== PYCR2 – Pyrroline-5-carboxylate reductase 2, Homo sapiens [Q96C36] (entries 1 to 293 of 879) ==

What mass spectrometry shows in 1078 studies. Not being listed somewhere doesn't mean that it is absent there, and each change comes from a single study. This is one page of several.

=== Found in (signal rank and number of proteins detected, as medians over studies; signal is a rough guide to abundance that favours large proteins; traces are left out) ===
* MD55A3 cells  no. 350 of 7700 (1 study)
* prostate cancer organoids  no. 570 of 7100 (1 study)
* 1411H cells  no. 320 of 2100 (1 study)
* H441 cells  no. 660 of 7600 (3 studies, 350 to 1700)
* HEK293T cells (Homo sapiens with Severe acute respiratory syndrome coronavirus 2)  no. 550 of 5200 (1 study)
* KM12SM cells  no. 630 of 6700 (1 study)
* A375R cells  no. 610 of 5600 (1 study)
* PEO1 cells  no. 660 of 6300 (1 study)
* SeAx cells  no. 500 of 3500 (1 study)
* OPM-2 cells  no. 790 of 8100 (1 study)
* RT-112 cells  no. 460 of 2600 (1 study)
* H460 cells  no. 630 of 4800 (2 studies, 440 to 820)
* induced hepatocytes  no. 700 of 5900 (1 study)
* SK-N-SH cells  no. 530 of 3300 (1 study)
* H4 cells  no. 690 of 5100 (1 study)
* D283 Med cells  no. 960 of 9600 (1 study)
* VL-17A cells  no. 780 of 6100 (1 study)
* valve interstitial cells  no. 880 of 7600 (1 study)
* 293T cells  no. 740 of 5400 (2 studies, 500 to 990)
* KYSE-270 cells  no. 920 of 8300 (1 study)
* HEK293 Flp-In cells  no. 940 of 8400 (1 study)
* KCNR cells  no. 980 of 8700 (1 study)
* VM-Cub-1 cells  no. 520 of 2400 (1 study)
* KM12C cells  no. 880 of 6800 (1 study)
* HEK293T cells  no. 780 of 5300 (46 studies, middle half 540 to 1000)
* fibroblasts (Homo sapiens with Human betaherpesvirus 5)  no. 890 of 6900 (1 study)
* SIG-M5 cells  no. 840 of 5800 (1 study)
* SK-N-SH cells (Homo sapiens with West Nile virus)  no. 620 of 3200 (1 study)
* iPSC-derived endothelial cells  no. 910 of 6700 (1 study)
* K562 cells  no. 850 of 5900 (24 studies, middle half 630 to 1300)
* gastric tumor tissue  no. 430 of 1500 (1 study)
* Merkel cell carcinoma xenograft tumor (Homo sapiens with Mus musculus)  no. 1200 of 11000 (1 study)
* SCaBER cells  no. 820 of 5400 (1 study)
* NCI-H660 cells  no. 1100 of 9500 (1 study)
* pluripotent stem cells  no. 860 of 5600 (1 study)
* SKM-1 cells  no. 890 of 6000 (1 study)
* NCI-H929 cells  no. 1100 of 8500 (1 study)
* 293T cells (Homo sapiens with Severe acute respiratory syndrome coronavirus 2)  no. 1000 of 7600 (1 study)
* neuroblastoma cells  no. 460 of 1600 (1 study)
* Huh7 cells (Homo sapiens with MERS coronavirus)  no. 980 of 6900 (1 study)
* SK-N-SH cells (Homo sapiens with Japanese encephalitis virus)  no. 670 of 3200 (1 study)
* JHOC-5 cells  no. 990 of 6900 (2 studies, 550 to 1400)
* HEL cells  no. 900 of 5500 (1 study)
* MUTZ-3 cells  no. 780 of 4200 (1 study)
* LP-1 cells  no. 1100 of 8100 (1 study)
* MAST109 cells  no. 1100 of 8700 (1 study)
* low-grade serous ovarian carcinoma cell lines  no. 910 of 5500 (1 study)
* neural stem cells  no. 1100 of 8400 (2 studies, 730 to 1500)
* gingival epithelial cells  no. 420 of 1100 (1 study)
* LNCaP-abl cells  no. 550 of 1900 (1 study)
* U-87 MG cells  no. 1100 of 7400 (3 studies, 870 to 2000)
* CD4+ CAR-T cells  no. 920 of 5100 (1 study)
* cultured cancer cells  no. 1200 of 8300 (1 study)
* JJN-3 cells  no. 1200 of 8400 (1 study)
* RPMI-8226 cells  no. 1000 of 6200 (2 studies, 870 to 1200)
* HFFF-TERT fibroblasts (Homo sapiens with Human betaherpesvirus 5)  no. 1100 of 7000 (2 studies, 910 to 1300)
* SW620 cells  no. 920 of 5000 (6 studies, 520 to 1600)
* Expi293F cells  no. 760 of 3400 (1 study)
* Mast97 cells  no. 1200 of 8700 (1 study)
* HMy2.C1R cells  no. 1200 of 7700 (1 study)
* MM.1S cells  no. 990 of 5600 (8 studies, middle half 690 to 1200)
* HSMM-C3 cells  no. 860 of 4100 (1 study)
* SK-N-SH cells (Homo sapiens with Severe acute respiratory syndrome coronavirus 2)  no. 920 of 4600 (1 study)
* bladder cancer cell lines  no. 940 of 4900 (1 study)
* OVCAR-3 cells  no. 1300 of 8700 (2 studies, 790 to 1700)
* OCI-AML3 cells  no. 890 of 4300 (3 studies, 740 to 1200)
* Huh7 cells (Homo sapiens with SARS coronavirus)  no. 1100 of 6500 (1 study)
* KMS-34 cells  no. 930 of 4700 (1 study)
* LS180 cells  no. 1400 of 11000 (1 study)
* Huh7 cells  no. 1100 of 7000 (12 studies, middle half 1000 to 1400)
* TT cells  no. 1300 of 8100 (1 study)
* ChiPS4 cells  no. 870 of 3900 (1 study)
* QBI-293 cells  no. 1200 of 7000 (1 study)
* KM12L4a cells  no. 1100 of 5600 (1 study)
* SW1710 cells  no. 710 of 2500 (1 study)
* SU.86.86 cells  no. 1300 of 7900 (1 study)
* RH36 cells  no. 930 of 4300 (1 study)
* imBMEP-A cells  no. 850 of 3500 (1 study)
* SW1463 cells  no. 1300 of 8600 (1 study)
* HepG2 cells  no. 1100 of 6000 (20 studies, middle half 830 to 1500)
* acute myeloid leukemia cells  no. 950 of 4300 (1 study)
* HEK293 cells  no. 1100 of 5900 (49 studies, middle half 850 to 1400)
* LNCaP cells  no. 1000 of 5000 (8 studies, middle half 860 to 1200)
* lymphoma cell lines  no. 1400 of 9100 (1 study)
* T-REx-293 cells  no. 1200 of 7100 (2 studies, 960 to 1500)
* induced pluripotent stem cells  no. 1200 of 7000 (20 studies, middle half 880 to 1700)
* cultured breast cell line  no. 1200 of 6900 (1 study)
* triple-negative breast cancer cells  no. 710 of 2300 (1 study)
* SET-2 cells  no. 1100 of 5900 (1 study)
* OV231 cells  no. 1300 of 7200 (1 study)
* 1321N1 cells  no. 1600 of 11000 (1 study)
* 22Rv1 cells  no. 1100 of 5100 (9 studies, middle half 620 to 1400)
* exocrine pancreas parenchyma  no. 1200 of 5900 (1 study)
* Jurkat cells  no. 1100 of 5600 (19 studies, middle half 960 to 1300)
* Huh7 xenograft tumor (Homo sapiens with Mus musculus)  no. 1000 of 4400 (1 study)
* BE(2)-C cells  no. 1300 of 7400 (1 study)
* N/TERT-1 keratinocytes  no. 1300 of 6900 (1 study)
* HK-2 cells  no. 1000 of 4600 (2 studies, 760 to 1300)
* EGI-1 cells  no. 1200 of 5800 (1 study)
* OVSAHO cells  no. 1100 of 5000 (1 study)
* tumor  no. 1200 of 6200 (1 study)
* KG-1 cells  no. 1200 of 6000 (1 study)
* T47D cells  no. 1000 of 4300 (8 studies, middle half 960 to 1500)
* Ishikawa cells  no. 1100 of 5400 (2 studies, 650 to 1600)
* DKFZ-BT40 cells  no. 1200 of 5600 (1 study)
* embryonic stem cells  no. 1300 of 7100 (6 studies, 920 to 2600)
* THP-1 cells (Homo sapiens with Semliki Forest virus)  no. 1100 of 4900 (1 study)
* hematopoietic stem cells  no. 920 of 3500 (1 study)
* LX-2 cells  no. 1300 of 7300 (2 studies, 910 to 1800)
* Ramos cells  no. 1000 of 4500 (5 studies, 780 to 1700)
* Huh-7 Lunet cells  no. 820 of 2700 (1 study)
* MIA PaCa-2 cells  no. 1100 of 5200 (12 studies, middle half 980 to 1400)
* SF188 cells  no. 840 of 2800 (1 study)
* prostate cancer cells  no. 1100 of 4500 (4 studies, 670 to 1300)
* liver metastasis  no. 1300 of 7000 (1 study)
* JeKo-1 cells  no. 1200 of 5500 (1 study)
* SK-MEL-28 cells  no. 1300 of 7000 (2 studies, 1300 to 1400)
* A375 cells  no. 1200 of 5900 (14 studies, middle half 990 to 1700)
* HEK293A cells  no. 1100 of 4400 (1 study)
* astrocytes (Homo sapiens with Human immunodeficiency virus 1 with Severe acute respiratory syndrome coronavirus 2)  no. 1200 of 5600 (1 study)
* Huh7 cells (Homo sapiens with Severe acute respiratory syndrome coronavirus 2)  no. 1200 of 5900 (2 studies, 960 to 1500)
* HL-60 cells  no. 1200 of 5500 (4 studies, 880 to 2000)
* Hep3B2.1-7 cells  no. 1300 of 6600 (1 study)
* SK-N-BE(2) cells  no. 1300 of 6600 (2 studies, 1000 to 1600)
* patient-derived tumoroids  no. 1300 of 6600 (1 study)
* MEG-01 cells  no. 1400 of 7300 (2 studies, 930 to 1900)
* OCI-AML5 cells  no. 1300 of 5900 (1 study)
* SW480 cells  no. 1300 of 6500 (9 studies, middle half 1100 to 1600)
* H9 embryonic stem cells  no. 1100 of 4600 (1 study)
* PSN1 cells  no. 1600 of 8900 (1 study)
* HCT116 cells  no. 1200 of 5100 (34 studies, middle half 890 to 1400)
* germinal vesicle oocytes  no. 1300 of 6000 (1 study)
* Flp-In T-REx 293 cells  no. 1500 of 8300 (1 study)
* HEL92.1.7 cells  no. 1300 of 5800 (1 study)
* fibroblasts (Homo sapiens with human cytomegalovirus)  no. 1400 of 6600 (1 study)
* iPS cells  no. 970 of 3400 (5 studies, 780 to 1700)
* NB1 cells  no. 1500 of 8300 (2 studies, 1500 to 1600)
* glioma stem cells  no. 1400 of 7000 (3 studies, 900 to 2500)
* MFM223 and MDA-MB-231 cells  no. 1400 of 6900 (1 study)
* PLB-985 cells  no. 1300 of 5900 (1 study)
* A431 cells  no. 1300 of 6200 (4 studies, 1200 to 1500)
* Calu-3 cells  no. 1500 of 7400 (2 studies, 1300 to 1600)
* astrocytes (Homo sapiens with Severe acute respiratory syndrome coronavirus 2)  no. 1300 of 5600 (1 study)
* ME-1 cells  no. 1300 of 5800 (1 study)
* HaCaT cells (Homo sapiens with Human alphaherpesvirus 1)  no. 1300 of 5800 (1 study)
* HFF-1 cells (Homo sapiens with Human betaherpesvirus 5)  no. 1200 of 5100 (1 study)
* A-498 cells  no. 1200 of 5300 (2 studies, 1200 to 1300)
* HSC-6 cells  no. 980 of 3200 (1 study)
* HBLAK cells  no. 850 of 2400 (1 study)
* HEK293T cells (Homo sapiens with Human immunodeficiency virus 2)  no. 490 of 810 (1 study)
* EA.hy926 cells  no. 1500 of 7900 (2 studies, 1400 to 1600)
* Mono-Mac-6 cells  no. 1300 of 6000 (1 study)
* CuFi-5 cells  no. 1100 of 3700 (1 study)
* amniotic fluid cells  no. 900 of 2700 (1 study)
* RC-K8 cells  no. 1500 of 7800 (1 study)
* AC16 cells (Homo sapiens with Severe acute respiratory syndrome coronavirus 2)  no. 1200 of 4400 (1 study)
* MDA-MB-468 cells  no. 1300 of 5600 (5 studies, 850 to 2700)
* SaOS-2 cells  no. 1500 of 7000 (1 study)
* HepAD38 cells  no. 1200 of 4400 (1 study)
* Patu-T cells  no. 920 of 2800 (1 study)
* VCaP cells  no. 1400 of 6300 (2 studies, 1200 to 1600)
* colon cancer cells  no. 1400 of 6100 (1 study)
* A549 cells (Homo sapiens with Simian adenovirus Y25 with Severe acute respiratory syndrome coronavirus 2)  no. 1400 of 6400 (1 study)
* MDA-MB-435 cells  no. 790 of 2000 (1 study)
* OMM2.3 cells  no. 1000 of 3300 (1 study)
* DKFZ-BT66 cells  no. 1300 of 5700 (1 study)
* ABC-1 cells  no. 1000 of 3300 (1 study)
* ES-2 cells  no. 1200 of 4800 (1 study)
* LS174T cells  no. 1200 of 4700 (2 studies, 920 to 1500)
* CHLA-266 cells  no. 930 of 2700 (1 study)
* Flp-In 293 cells  no. 1600 of 7700 (1 study)
* Calu-3 cells (Homo sapiens with Severe acute respiratory syndrome coronavirus 2)  no. 1500 of 7400 (4 studies, 1200 to 1600)
* HD-MB03 cells  no. 1200 of 4300 (2 studies, 720 to 1600)
* NCI-H1975 cells  no. 1300 of 5500 (2 studies, 1300 to 1400)
* jejunal enteroids  no. 1500 of 6700 (1 study)
* gastric cancer cell lines  no. 1500 of 7500 (1 study)
* NCI-H1650 cells  no. 1000 of 3300 (1 study)
* lentoid bodies  no. 1700 of 8700 (1 study)
* keratinocytes  no. 1200 of 4100 (4 studies, 760 to 1400)
* T24 cells  no. 1400 of 5700 (3 studies, 1300 to 2200)
* iPSC-derived neurons  no. 1500 of 6800 (6 studies, 880 to 2400)
* epithelial cells  no. 970 of 2900 (1 study)
* hepatic stellate cells  no. 1500 of 6400 (1 study)
* SNU-423 cells  no. 1500 of 6600 (1 study)
* SCC-25 cells  no. 1000 of 3300 (1 study)
* PNT1A cells  no. 1300 of 5300 (1 study)
* SK-N-BE(2)-C cells  no. 1300 of 4700 (1 study)
* MM6 cells  no. 1400 of 5900 (1 study)
* Capan-2 cells  no. 1300 of 4900 (1 study)
* 2-cell embryo  no. 1400 of 6100 (1 study)
* HCC1937 cells  no. 1200 of 4100 (1 study)
* SD-1 cells  no. 1400 of 5700 (1 study)
* C-28/I2 cells  no. 1200 of 3800 (1 study)
* CD8+ CAR-T cells  no. 1500 of 6400 (1 study)
* NUGC-4 cells  no. 900 of 2300 (1 study)
* CD4+ T cells  no. 1700 of 7700 (2 studies, 880 to 2400)
* Caco-2 cells  no. 1300 of 4500 (7 studies, 400 to 4700)
* glioblastoma cells  no. 1400 of 5400 (4 studies, 1100 to 2700)
* GSC456 glioblastoma stem cells  no. 1600 of 7000 (1 study)
* SK-HEP-1 cells  no. 1100 of 3600 (1 study)
* proximal tubular epithelial cells  no. 1500 of 6400 (1 study)
* liver sinusoidal endothelial cells  no. 1600 of 6800 (1 study)
* BT12 cells  no. 920 of 2400 (1 study)
* choroid plexus organoids  no. 1500 of 6300 (1 study)
* HUVEC  no. 1500 of 6300 (6 studies, 890 to 3400)
* UPMM3 cells  no. 1100 of 3200 (1 study)
* SH-SY5Y cells  no. 1600 of 7300 (14 studies, middle half 1300 to 2000)
* iPSC-derived cardiac cells  no. 1600 of 6800 (1 study)
* KURAMOCHI cells  no. 1400 of 5100 (1 study)
* HFF-1 cells  no. 1400 of 5400 (3 studies, 1200 to 2300)
* mesenchymal stem cells  no. 1300 of 4800 (4 studies, 1100 to 1800)
* OE33 cells  no. 1300 of 4600 (2 studies, 1200 to 1500)
* NCI-H2030 cells  no. 1500 of 5600 (2 studies, 1200 to 1700)
* RKO cells  no. 1500 of 5600 (8 studies, middle half 1200 to 2000)
* AC16 cells  no. 1600 of 6500 (2 studies, 1200 to 1900)
* HPNE cells  no. 1400 of 4900 (1 study)
* MO3.13 cells  no. 1100 of 3200 (1 study)
* monocyte-derived macrophages  no. 1600 of 6300 (2 studies, 1300 to 1800)
* RMG-1 cells  no. 1000 of 2500 (1 study)
* NB4 cells  no. 1500 of 6000 (1 study)
* cervical squamous cell carcinoma cells  no. 1600 of 6300 (1 study)
* KG-1a cells  no. 1500 of 6000 (1 study)
* SK-MEL-147 cells  no. 1800 of 8000 (1 study)
* C3A cells  no. 1200 of 3400 (1 study)
* Caco-2 cells (Homo sapiens with Severe acute respiratory syndrome coronavirus 2)  no. 1400 of 5100 (4 studies, 1200 to 2100)
* OCI-AML2 cells  no. 1500 of 5200 (2 studies, 1200 to 1700)
* HEK293T cells (Homo sapiens with Human immunodeficiency virus 1)  no. 600 of 890 (1 study)
* MOLT-4 cells  no. 1500 of 5600 (2 studies, 1200 to 1800)
* T2 cells  no. 1400 of 4700 (1 study)
* HMC3 cells  no. 1800 of 8100 (2 studies, 1400 to 2300)
* THP-1 cells  no. 1400 of 5000 (16 studies, middle half 1100 to 1600)
* THP-1 macrophages (Homo sapiens with Vaccinia virus)  no. 1700 of 7200 (1 study)
* DLD-1 cells  no. 1300 of 4200 (8 studies, middle half 1200 to 1700)
* SNU-387 cells  no. 1600 of 6300 (2 studies, 1500 to 1800)
* Panc-1 cells  no. 1500 of 5300 (9 studies, middle half 1200 to 1600)
* bone marrow stromal stem cells  no. 1200 of 3700 (1 study)
* AsPC-1 cells  no. 1300 of 4000 (3 studies, 1100 to 1700)
* HT-1080 cells  no. 1500 of 5000 (5 studies, 1300 to 2300)
* ACHN cells  no. 1200 of 3400 (1 study)
* HT-29 cells  no. 1800 of 7100 (6 studies, 1000 to 2700)
* PANC-1 and stellate cell co-culture  no. 930 of 2000 (1 study)
* WM239A cells  no. 1800 of 7200 (1 study)
* MCF7-TR cells  no. 750 of 1300 (1 study)
* glioblastoma stem cells  no. 1100 of 2900 (2 studies, 930 to 1300)
* cancer cell lines  no. 1700 of 6900 (2 studies, 1000 to 2500)
* NBL-S cells  no. 1300 of 3900 (1 study)
* HCC38 cells  no. 650 of 960 (1 study)
* MDA-MB-231 cells  no. 1400 of 4600 (34 studies, middle half 1100 to 1600)
* PC-3 and PC-3M cells  no. 1100 of 2600 (1 study)
* midbrain organoids  no. 1700 of 6300 (1 study)
* pancreas  no. 1400 of 4500 (5 studies, 1200 to 4100)
* RD cells  no. 1900 of 7700 (2 studies, 1200 to 2500)
* MOLM-13 cells  no. 1500 of 4800 (4 studies, 470 to 2000)
* patient-derived glioblastoma cells  no. 1400 of 4100 (1 study)
* differentiated neural progenitor cells  no. 1700 of 5900 (1 study)
* dermal microvascular endothelial cells  no. 1800 of 6700 (2 studies, 1400 to 2200)
* giant cell tumor of bone cells  no. 1800 of 7000 (1 study)
* IMR-90 cells  no. 1900 of 7500 (1 study)
* bone marrow mesenchymal stromal cells  no. 1500 of 4800 (2 studies)
* SUM159PT cells  no. 1600 of 5600 (5 studies, 970 to 2300)
* 1BR3-hTERT cells  no. 1900 of 7400 (1 study)
* MelJuSo cells  no. 1600 of 5000 (2 studies, 1000 to 2100)
* umbilical vein endothelial cells  no. 1600 of 5600 (4 studies, 640 to 3000)
* enteroids  no. 1700 of 6300 (1 study)
* diffuse intrinsic pontine glioma cells  no. 1100 of 2600 (1 study)
* neural progenitor cells  no. 1800 of 6500 (4 studies, 590 to 2600)
* iPSC-derived astrocytes  no. 1800 of 6800 (4 studies, 1400 to 2200)
* THP-1 macrophages  no. 1500 of 4800 (8 studies, middle half 1000 to 2100)
* Hs 766T cells  no. 1100 of 2400 (2 studies, 960 to 1200)
* MV4-11 cells  no. 1800 of 6300 (6 studies, 980 to 2400)
* COR-L24 cells  no. 2100 of 8500 (1 study)
* HFFF2 cells (Homo sapiens with Human betaherpesvirus 5)  no. 1800 of 6800 (1 study)
* LM3 cells  no. 1600 of 5300 (1 study)
* paraganglioma  no. 1300 of 3500 (1 study)
* A2780 cells  no. 1900 of 7300 (3 studies, 1300 to 2200)
* OECM-1 cells  no. 1800 of 6700 (1 study)
* BJ-5ta cells  no. 1800 of 6400 (1 study)
* Caki-1 cells  no. 1300 of 3400 (1 study)
* MKN45 cells  no. 1100 of 2400 (1 study)
* OE19 cells  no. 1300 of 3200 (1 study)
* A431/CCKBR cells  no. 1400 of 3500 (1 study)
* lung adenocarcinoma cells  no. 1900 of 7100 (2 studies, 530 to 3300)
* T cells  no. 1500 of 4200 (6 studies, 910 to 2700)
* cerebral organoids  no. 1700 of 5700 (8 studies, middle half 1600 to 2100)
* BxPC-3 cells  no. 1300 of 3300 (3 studies)
* hCMEC/D3 cells  no. 1700 of 5500 (2 studies, 1200 to 2200)
* SK-MEL-2 cells  no. 1900 of 6600 (1 study)
* stem cell-derived cerebral organoids  no. 1700 of 5600 (1 study)
* mesangial cells  no. 1900 of 6800 (1 study)
* Caki-2 cells  no. 1300 of 3300 (1 study)
* colorectal cancer organoids  no. 1800 of 6300 (2 studies, 1400 to 2200)
* BT-20 cells  no. 1800 of 6000 (2 studies, 1600 to 2000)
* PL-21 cells  no. 1700 of 5700 (1 study)